## gamma-CEHC sulfate

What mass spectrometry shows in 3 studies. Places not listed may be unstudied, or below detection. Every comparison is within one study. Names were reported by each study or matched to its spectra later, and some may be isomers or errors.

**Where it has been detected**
• urine (Homo sapiens)	1 study
• blood plasma (Rattus norvegicus)	1 study
• feces (microbial community with Homo sapiens)	1 study